== LCN2 (Lipocalin 2), Sus scrofa [F1RRX1] ==

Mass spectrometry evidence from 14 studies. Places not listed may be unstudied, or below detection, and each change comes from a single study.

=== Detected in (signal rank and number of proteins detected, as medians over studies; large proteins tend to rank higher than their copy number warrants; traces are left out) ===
• airway leukocytes [no. 170 of 2400 (1 study)]
• cerebrospinal fluid [no. 100 of 740 (1 study)]
• lung [no. 270 of 4600 (1 study)]
• lung upper lobe [no. 430 of 2900 (1 study)]
• lung [no. 610 of 4200 (2 studies, 580 to 640)]
• lung lower lobe [no. 580 of 3200 (1 study)]
• blood plasma [no. 520 of 1000 (1 study)]
• sperm [no. 840 of 1800 (1 study)]
• stomach fundus [no. 1400 of 2400 (1 study)]
• ileum [no. 1800 of 3300 (1 study)]
• anterior pituitary cells [no. 3000 of 6400 (1 study)]
• longissimus dorsi muscle [no. 2900 of 5100 (1 study)]
• liver [no. 3300 of 5600 (1 study)]
• right atrium [no. 3300 of 5200 (1 study)]
• pancreatic ductal organoids [no. 4900 of 8300 (1 study)]

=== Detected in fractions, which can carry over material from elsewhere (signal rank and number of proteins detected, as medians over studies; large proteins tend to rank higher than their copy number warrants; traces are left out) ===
• breast, decellularized extracellular matrix [no. 180 of 1300 (1 study)]

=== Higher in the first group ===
• endpoint after lavage and harmful ventilation vs before injury, in lung biopsies of anaesthetised Yorkshire pigs: 8x (n=2)

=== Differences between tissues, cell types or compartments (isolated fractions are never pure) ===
• jejunum vs proximal colon, in gastrointestinal mucus of adult pig: 1.3x lower (n=3)